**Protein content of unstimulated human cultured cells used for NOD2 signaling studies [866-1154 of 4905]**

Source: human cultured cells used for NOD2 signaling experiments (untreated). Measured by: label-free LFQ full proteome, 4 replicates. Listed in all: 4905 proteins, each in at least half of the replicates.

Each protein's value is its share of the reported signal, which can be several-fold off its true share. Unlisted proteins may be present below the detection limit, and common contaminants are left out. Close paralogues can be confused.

866. Peptidyl-prolyl cis-trans isomerase FKBP5 (FKBP5) — 0.018%
867. Non-histone chromosomal protein HMG-14 (HMGN1) — 0.018%
868. Proteasome subunit alpha type-4 (PSMA4) — 0.018%
869. Eukaryotic translation initiation factor 3 subunit K (EIF3K) — 0.018%
870. Small ribosomal subunit protein eS26 (RPS26/RPS26P11) — 0.018%
871. Aspartate aminotransferase, mitochondrial (GOT2) — 0.018%
872. Ubiquitin-conjugating enzyme E2 D3 (UBE2D3/UBE2D2) — 0.018%
873. RUN and FYVE domain-containing protein 1 (RUFY1) — 0.018%
874. Pyruvate dehydrogenase E1 component subunit alpha, somatic form, mitochondrial (PDHA1) — 0.018%
875. Adenosine kinase (ADK) — 0.018%
876. Peptidyl-prolyl cis-trans isomerase FKBP1A (FKBP1A) — 0.018%
877. DNA polymerase delta catalytic subunit (POLD1) — 0.018%
878. NADH-ubiquinone oxidoreductase 75 kDa subunit, mitochondrial (NDUFS1) — 0.018%
879. Cytoskeleton-associated protein 5 (CKAP5) — 0.018%
880. Alpha-soluble NSF attachment protein (NAPA) — 0.018%
881. Band 4.1-like protein 2 (EPB41L2) — 0.018%
882. Thioredoxin domain-containing protein 17 (TXNDC17) — 0.018%
883. Very-long-chain 3-oxoacyl-CoA reductase (HSD17B12) — 0.018%
884. Constitutive coactivator of PPAR-gamma-like protein 1 (FAM120A) — 0.018%
885. Treacle protein (TCOF1) — 0.018%
886. Signal recognition particle receptor subunit alpha (SRPRA) — 0.018%
887. Hyaluronan mediated motility receptor (HMMR) — 0.018%
888. Ribosome biogenesis protein BRX1 homolog (BRIX1) — 0.018%
889. Far upstream element-binding protein 3 (FUBP3) — 0.018%
890. 4-trimethylaminobutyraldehyde dehydrogenase (ALDH9A1) — 0.018%
891. Nascent polypeptide-associated complex subunit alpha, muscle-specific form (NACA) — 0.018%
892. Transportin-3 (TNPO3) — 0.018%
893. Dolichyl-diphosphooligosaccharide--protein glycosyltransferase subunit STT3A (STT3A) — 0.018%
894. Guanine nucleotide-binding protein G(I)/G(S)/G(T) subunit beta-2 (GNB2) — 0.018%
895. Nucleosome assembly protein 1-like 4 (NAP1L4) — 0.018%
896. SRA stem-loop-interacting RNA-binding protein, mitochondrial (SLIRP) — 0.018%
897. Early endosome antigen 1 (EEA1) — 0.017%
898. PC4 and SFRS1-interacting protein (PSIP1) — 0.017%
899. Bromodomain adjacent to zinc finger domain protein 1A (BAZ1A) — 0.017%
900. Mesencephalic astrocyte-derived neurotrophic factor (MANF) — 0.017%
901. Syntaxin-binding protein 2 (STXBP2) — 0.017%
902. Chromobox protein homolog 5 (CBX5) — 0.017%
903. RNA-binding protein 14 (RBM14) — 0.017%
904. Apoptosis inhibitor 5 (API5) — 0.017%
905. DNA (cytosine-5)-methyltransferase 1 (DNMT1) — 0.017%
906. ATP-binding cassette sub-family F member 2 (ABCF2) — 0.017%
907. RNA-binding protein Raly (RALY) — 0.017%
908. Methionine aminopeptidase 1 (METAP1) — 0.017%
909. GrpE protein homolog 1, mitochondrial (GRPEL1) — 0.017%
910. Inositol 1,4,5-trisphosphate-gated calcium channel ITPR1 (ITPR1) — 0.017%
911. Galectin-9 (LGALS9) — 0.017%
912. Protein transport protein Sec31A (SEC31A) — 0.017%
913. Endothelial differentiation-related factor 1 (EDF1) — 0.017%
914. Heterogeneous nuclear ribonucleoprotein H3 (HNRNPH3) — 0.017%
915. Pleckstrin (PLEK) — 0.017%
916. Muscleblind-like protein 1 (MBNL1) — 0.017%
917. NEDD8-conjugating enzyme Ubc12 (UBE2M) — 0.017%
918. Hydroxyacyl-coenzyme A dehydrogenase, mitochondrial (HADH) — 0.017%
919. 5'-3' exoribonuclease 2 (XRN2) — 0.017%
920. Delta-1-pyrroline-5-carboxylate synthase (ALDH18A1) — 0.017%
921. Dynactin subunit 1 (DCTN1) — 0.017%
922. Protein canopy homolog 3 (CNPY3) — 0.017%
923. Transmembrane emp24 domain-containing protein 10 (TMED10) — 0.017%
924. Transcription elongation factor A protein 1 (TCEA1) — 0.017%
925. BOS complex subunit NCLN (NCLN) — 0.017%
926. Uridine 5'-monophosphate synthase (UMPS) — 0.017%
927. Aminoacyl tRNA synthase complex-interacting multifunctional protein 1 (AIMP1) — 0.017%
928. Alpha-centractin (ACTR1A) — 0.017%
929. Multifunctional procollagen lysine hydroxylase and glycosyltransferase LH3 (PLOD3) — 0.017%
930. ATP synthase F(1) complex subunit delta, mitochondrial (ATP5F1D) — 0.017%
931. RNA-binding protein 25 (RBM25) — 0.017%
932. ATP-binding cassette sub-family F member 1 (ABCF1) — 0.017%
933. Structural maintenance of chromosomes flexible hinge domain-containing protein 1 (SMCHD1) — 0.017%
934. Calpain-2 catalytic subunit (CAPN2) — 0.017%
935. Prolyl 3-hydroxylase 1 (P3H1) — 0.017%
936. Ubiquilin-1 (UBQLN1) — 0.017%
937. Myeloid cell nuclear differentiation antigen (MNDA) — 0.016%
938. Ras-related protein Rab-27A (RAB27A) — 0.016%
939. Epoxide hydrolase 1 (EPHX1) — 0.016%
940. Small COPII coat GTPase SAR1A (SAR1A) — 0.016%
941. Protein SEC13 homolog (SEC13) — 0.016%
942. Ubiquitin thioesterase OTUB1 (OTUB1) — 0.016%
943. Ribonucleoside-diphosphate reductase large subunit (RRM1) — 0.016%
944. Chloride intracellular channel protein 4 (CLIC4) — 0.016%
945. 3-hydroxyacyl-CoA dehydrogenase type-2 (HSD17B10) — 0.016%
946. CapZ-interacting protein (RCSD1) — 0.016%
947. cAMP-dependent protein kinase type II-alpha regulatory subunit (PRKAR2A) — 0.016%
948. Alanine--tRNA ligase, mitochondrial (AARS2) — 0.016%
949. Glutathione reductase, mitochondrial (GSR) — 0.016%
950. AH receptor-interacting protein (AIP) — 0.016%
951. 2',3'-cyclic-nucleotide 3'-phosphodiesterase (CNP) — 0.016%
952. Small nuclear ribonucleoprotein-associated proteins B and B' (SNRPB/SNRPN) — 0.016%
953. Serine-threonine kinase receptor-associated protein (STRAP) — 0.016%
954. Lysosome-associated membrane glycoprotein 1 (LAMP1) — 0.016%
955. 26S proteasome non-ATPase regulatory subunit 4 (PSMD4) — 0.016%
956. Protein SGT1 homolog (SUGT1) — 0.016%
957. Glycylpeptide N-tetradecanoyltransferase 1 (NMT1) — 0.016%
958. Vacuolar protein sorting-associated protein 4B (VPS4B) — 0.016%
959. Exosome RNA helicase MTR4 (MTREX) — 0.016%
960. ATP synthase F(0) complex subunit g, mitochondrial (ATP5MG) — 0.016%
961. SUN domain-containing protein 2 (SUN2) — 0.016%
962. Proteasome subunit beta type-2 (PSMB2) — 0.016%
963. Protein arginine N-methyltransferase 5 (PRMT5) — 0.016%
964. Protein transport protein Sec16A (SEC16A) — 0.016%
965. V-type proton ATPase subunit E 1 (ATP6V1E1) — 0.016%
966. Transformer-2 protein homolog beta (TRA2B) — 0.016%
967. Ras-related protein Rab-6A (RAB6A) — 0.016%
968. Sideroflexin-3 (SFXN3) — 0.016%
969. Thioredoxin-like protein 1 (TXNL1) — 0.016%
970. CCHC-type zinc finger nucleic acid binding protein (CNBP) — 0.016%
971. Thioredoxin reductase 1, cytoplasmic (TXNRD1) — 0.016%
972. Intermembrane lipid transfer protein VPS13C (VPS13C) — 0.016%
973. Translocation protein SEC63 homolog (SEC63) — 0.016%
974. Sorting nexin-2 (SNX2) — 0.016%
975. NHP2-like protein 1 (SNU13) — 0.016%
976. Carnitine O-palmitoyltransferase 2, mitochondrial (CPT2) — 0.016%
977. Peptidyl-prolyl cis-trans isomerase D (PPID) — 0.016%
978. Cysteine--tRNA ligase, cytoplasmic (CARS1) — 0.016%
979. Lysine-specific demethylase 3B (KDM3B) — 0.016%
980. Anamorsin (CIAPIN1) — 0.016%
981. Lysine-specific histone demethylase 1A (KDM1A) — 0.016%
982. Protein scribble homolog (SCRIB) — 0.016%
983. Thimet oligopeptidase (THOP1) — 0.016%
984. Golgi apparatus protein 1 (GLG1) — 0.016%
985. Glia maturation factor gamma (GMFG) — 0.016%
986. Condensin complex subunit 1 (NCAPD2) — 0.016%
987. Hippocalcin-like protein 1 (HPCAL1/HPCA) — 0.016%
988. Calpastatin (CAST) — 0.016%
989. Sideroflexin-1 (SFXN1) — 0.016%
990. Exosome complex component 10 (EXOSC10) — 0.016%
991. Pre-mRNA-processing factor 40 homolog A (PRPF40A) — 0.015%
992. DnaJ homolog subfamily C member 7 (DNAJC7) — 0.015%
993. DNA mismatch repair protein Msh2 (MSH2) — 0.015%
994. U2 small nuclear ribonucleoprotein A' (SNRPA1) — 0.015%
995. Pachytene checkpoint protein 2 homolog (TRIP13) — 0.015%
996. AP-3 complex subunit beta-1 (AP3B1) — 0.015%
997. Carbonyl reductase [NADPH] 1 (CBR1) — 0.015%
998. Complex I assembly factor ACAD9, mitochondrial (ACAD9) — 0.015%
999. Protein transport protein Sec24C (SEC24C) — 0.015%
1000. Dynactin subunit 2 (DCTN2) — 0.015%
1001. Ubiquitin carboxyl-terminal hydrolase 14 (USP14) — 0.015%
1002. RNA cytidine acetyltransferase (NAT10) — 0.015%
1003. Dihydrolipoyllysine-residue succinyltransferase component of 2-oxoglutarate dehydrogenase complex, mitochondrial (DLST) — 0.015%
1004. 26S proteasome non-ATPase regulatory subunit 8 (PSMD8) — 0.015%
1005. Sodium/potassium-transporting ATPase subunit beta-3 (ATP1B3) — 0.015%
1006. Clathrin interactor 1 (CLINT1) — 0.015%
1007. Nuclear cap-binding protein subunit 1 (NCBP1) — 0.015%
1008. Histone deacetylase complex subunit SAP18 (SAP18) — 0.015%
1009. Actin-like protein 6A (ACTL6A) — 0.015%
1010. Cytoplasmic FMR1-interacting protein 1 (CYFIP1) — 0.015%
1011. Septin-2 (SEPTIN2) — 0.015%
1012. Rho-related GTP-binding protein RhoG (RHOG) — 0.015%
1013. Ribose-phosphate pyrophosphokinase 2 (PRPS2) — 0.015%
1014. Hypoxanthine-guanine phosphoribosyltransferase (HPRT1) — 0.015%
1015. Serine/arginine-rich splicing factor 9 (SRSF9) — 0.015%
1016. Sister chromatid cohesion protein PDS5 homolog B (PDS5B) — 0.015%
1017. Ras GTPase-activating-like protein IQGAP2 (IQGAP2) — 0.015%
1018. Rap1 GTPase-GDP dissociation stimulator 1 (RAP1GDS1) — 0.015%
1019. Nuclear pore complex protein Nup205 (NUP205) — 0.015%
1020. Proteasome subunit beta type-6 (PSMB6) — 0.015%
1021. Aldo-keto reductase family 1 member A1 (AKR1A1) — 0.015%
1022. Elongin-B (ELOB) — 0.015%
1023. Glycerol-3-phosphate phosphatase (PGP) — 0.015%
1024. Succinyl-CoA:3-ketoacid coenzyme A transferase 1, mitochondrial (OXCT1) — 0.015%
1025. Cathepsin B (CTSB) — 0.015%
1026. Adenylate kinase isoenzyme 1 (AK1) — 0.015%
1027. U1 small nuclear ribonucleoprotein A (SNRPA) — 0.015%
1028. Clustered mitochondria protein homolog (CLUH) — 0.015%
1029. Polyadenylate-binding protein 2 (PABPN1/BCL2L2) — 0.015%
1030. Large ribosomal subunit protein eL38 (RPL38) — 0.015%
1031. RAB7A-interacting MON1-CCZ1 complex subunit 1 (RIMOC1) — 0.015%
1032. GTPase-activating protein and VPS9 domain-containing protein 1 (GAPVD1) — 0.015%
1033. NAD-dependent malic enzyme, mitochondrial (ME2) — 0.015%
1034. BAG family molecular chaperone regulator 2 (BAG2) — 0.015%
1035. Exportin-T (XPOT) — 0.014%
1036. AP-1 complex subunit gamma-1 (AP1G1) — 0.014%
1037. Succinate--CoA ligase [ADP/GDP-forming] subunit alpha, mitochondrial (SUCLG1) — 0.014%
1038. Acetyl-CoA carboxylase 1 (ACACA) — 0.014%
1039. PDZ and LIM domain protein 7 (PDLIM7) — 0.014%
1040. BH3-interacting domain death agonist (BID) — 0.014%
1041. Large ribosomal subunit protein uL29 (RPL35) — 0.014%, found in 2 of 4
1042. AP-2 complex subunit mu (AP2M1) — 0.014%
1043. Transferrin receptor protein 1 (TFRC) — 0.014%
1044. Phosphoenolpyruvate carboxykinase [GTP], mitochondrial (PCK2) — 0.014%
1045. Dedicator of cytokinesis protein 2 (DOCK2) — 0.014%
1046. Transcription elongation factor SPT6 (SUPT6H) — 0.014%
1047. ATP-dependent RNA helicase DDX18 (DDX18) — 0.014%
1048. Large ribosomal subunit protein eL43 (RPL37A) — 0.014%
1049. Protein transport protein Sec61 subunit alpha isoform 1 (SEC61A1/SEC61A2) — 0.014%
1050. Proteasome subunit beta type-7 (PSMB7) — 0.014%
1051. RNA-binding protein 3 (RBM3) — 0.014%
1052. Eukaryotic translation initiation factor 1 (EIF1) — 0.014%
1053. Cullin-1 (CUL1) — 0.014%
1054. Tubulin-specific chaperone E (TBCE) — 0.014%
1055. Importin subunit alpha-3 (KPNA4) — 0.014%
1056. Eukaryotic translation initiation factor 3 subunit H (EIF3H) — 0.014%
1057. Acyl-coenzyme A thioesterase 1 (ACOT1/ACOT2) — 0.014%
1058. Unconventional myosin-XVIIIa (MYO18A) — 0.014%
1059. Histone acetyltransferase type B catalytic subunit (HAT1) — 0.014%
1060. Mitochondrial-processing peptidase subunit alpha (PMPCA) — 0.014%
1061. E3 ubiquitin-protein ligase BRE1A (RNF20) — 0.014%
1062. Copine-1 (CPNE1) — 0.014%
1063. Chitinase-3-like protein 1 (CHI3L1) — 0.014%
1064. Tyrosine-protein phosphatase non-receptor type 12 (PTPN12) — 0.014%
1065. Guanine nucleotide-binding protein G(i) subunit alpha-3 (GNAI3) — 0.014%
1066. Annexin A7 (ANXA7) — 0.014%
1067. DNA repair protein RAD50 (RAD50) — 0.014%
1068. Protein-L-isoaspartate(D-aspartate) O-methyltransferase (PCMT1) — 0.014%
1069. Protein RRP5 homolog (PDCD11) — 0.014%
1070. Osteoclast-stimulating factor 1 (OSTF1) — 0.014%
1071. Serine/threonine-protein phosphatase 5 (PPP5C) — 0.014%
1072. Aldehyde dehydrogenase, mitochondrial (ALDH2) — 0.014%
1073. Cytoplasmic dynein 1 light intermediate chain 1 (DYNC1LI1) — 0.014%
1074. EH domain-containing protein 1 (EHD1) — 0.014%
1075. DNA mismatch repair protein Msh6 (MSH6) — 0.014%
1076. Mitochondrial inner membrane m-AAA protease component AFG3L2 (AFG3L2) — 0.013%
1077. U1 small nuclear ribonucleoprotein C (SNRPC) — 0.013%
1078. Stromal interaction molecule 1 (STIM1) — 0.013%
1079. Putative protein-lysine deacylase ABHD14B (ABHD14B) — 0.013%
1080. Pyruvate dehydrogenase E1 component subunit beta, mitochondrial (PDHB) — 0.013%
1081. Voltage-gated potassium channel subunit beta-2 (KCNAB2) — 0.013%
1082. Splicing factor 1 (SF1) — 0.013%
1083. Importin subunit alpha-1 (KPNA2) — 0.013%
1084. U2 small nuclear ribonucleoprotein B'' (SNRPB2) — 0.013%
1085. N-alpha-acetyltransferase 10 (NAA10) — 0.013%
1086. Importin-9 (IPO9) — 0.013%
1087. Replication protein A 70 kDa DNA-binding subunit (RPA1) — 0.013%
1088. Nuclear pore complex protein Nup50 (NUP50) — 0.013%
1089. Ubiquitin carboxyl-terminal hydrolase (UCHL5) — 0.013%
1090. Prefoldin subunit 6 (PFDN6) — 0.013%
1091. RRP12-like protein (RRP12) — 0.013%
1092. Integrin alpha-5 (ITGA5) — 0.013%
1093. Nuclear pore complex protein Nup214 (NUP214) — 0.013%
1094. Glyoxylate reductase/hydroxypyruvate reductase (GRHPR) — 0.013%
1095. Jupiter microtubule associated homolog 1 (JPT1) — 0.013%
1096. Proteasome activator complex subunit 3 (PSME3) — 0.013%
1097. Cytoplasmic dynein 1 intermediate chain 2 (DYNC1I2) — 0.013%
1098. Vacuolar protein sorting-associated protein 26A (VPS26A) — 0.013%
1099. Ribonuclease H2 subunit B (RNASEH2B) — 0.013%
1100. Eukaryotic translation initiation factor 2A (EIF2A) — 0.013%
1101. Ribonuclease T2 (RNASET2) — 0.013%
1102. Prefoldin subunit 1 (PFDN1) — 0.013%
1103. Cysteine and glycine-rich protein 1 (CSRP1) — 0.013%
1104. Ribonuclease H2 subunit A (RNASEH2A) — 0.013%
1105. c-Myc-binding protein (MYCBP) — 0.013%
1106. Spliceosome associated factor 3, U4/U6 recycling protein (SART3) — 0.013%
1107. Lysozyme C (LYZ) — 0.013%
1108. Prefoldin subunit 3 (VBP1) — 0.013%
1109. Prosaposin (PSAP) — 0.013%
1110. Coatomer subunit epsilon (COPE) — 0.013%
1111. Mitochondrial import inner membrane translocase subunit TIM44 (TIMM44) — 0.013%
1112. U4/U6.U5 tri-snRNP-associated protein 1 (SART1) — 0.013%
1113. Large proline-rich protein BAG6 (BAG6) — 0.013%
1114. Protein kinase C and casein kinase substrate in neurons protein 2 (PACSIN2) — 0.013%
1115. U4/U6 small nuclear ribonucleoprotein Prp3 (PRPF3) — 0.013%
1116. Asparagine synthetase [glutamine-hydrolyzing] (ASNS) — 0.013%
1117. Nucleolar transcription factor 1 (UBTF) — 0.013%
1118. Vacuolar protein sorting-associated protein 52 homolog (VPS52) — 0.013%
1119. Monocarboxylate transporter 4 (SLC16A3) — 0.013%
1120. Phenylalanine--tRNA ligase alpha subunit (FARSA) — 0.013%
1121. Lysosomal phospholipase A and acyltransferase (PLA2G15) — 0.013%
1122. THO complex subunit 2 (THOC2) — 0.013%
1123. SRSF protein kinase 1 (SRPK1) — 0.013%
1124. Tetratricopeptide repeat protein 1 (TTC1) — 0.013%
1125. Ras-related protein Rab-8A (RAB8A) — 0.013%
1126. Protein mago nashi homolog 2 (MAGOHB/MAGOH) — 0.013%
1127. EH domain-containing protein 4 (EHD4) — 0.013%
1128. Protein Niban 1 (NIBAN1) — 0.012%
1129. Platelet-activating factor acetylhydrolase IB subunit beta (PAFAH1B1) — 0.012%
1130. Methionine adenosyltransferase 2 subunit beta (MAT2B) — 0.012%
1131. Glycogen phosphorylase, brain form (PYGB) — 0.012%
1132. Mitogen-activated protein kinase 14 (MAPK14) — 0.012%
1133. WD repeat-containing protein 18 (WDR18) — 0.012%
1134. Fatty acid CoA ligase Acsl3 (ACSL3) — 0.012%
1135. Gem-associated protein 5 (GEMIN5) — 0.012%
1136. SWI/SNF complex subunit SMARCC2 (SMARCC2) — 0.012%
1137. Omega-amidase NIT2 (NIT2) — 0.012%
1138. Tropomodulin-3 (TMOD3) — 0.012%
1139. Succinate--CoA ligase [GDP-forming] subunit beta, mitochondrial (SUCLG2) — 0.012%
1140. Splicing factor 3B subunit 5 (SF3B5) — 0.012%
1141. Haloacid dehalogenase-like hydrolase domain-containing 5 (HDHD5) — 0.012%
1142. Lysophosphatidylcholine acyltransferase 2 (LPCAT2) — 0.012%
1143. RNA-binding protein 4 (RBM4) — 0.012%
1144. Peroxisomal acyl-coenzyme A oxidase 1 (ACOX1) — 0.012%
1145. Mitotic spindle assembly checkpoint protein MAD1 (MAD1L1) — 0.012%
1146. Sorbitol dehydrogenase (SORD) — 0.012%
1147. U4/U6 small nuclear ribonucleoprotein Prp4 (PRPF4) — 0.012%
1148. ATP-dependent RNA helicase DDX19B (DDX19B) — 0.012%
1149. Ubiquitin carboxyl-terminal hydrolase 5 (USP5) — 0.012%
1150. DAZ-associated protein 1 (DAZAP1) — 0.012%
1151. Very-long-chain enoyl-CoA reductase (TECR) — 0.012%
1152. Cell division cycle and apoptosis regulator protein 1 (CCAR1) — 0.012%
1153. Differentially expressed in FDCP 6 homolog (DEF6) — 0.012%
1154. Interferon regulatory factor 8 (IRF8) — 0.012%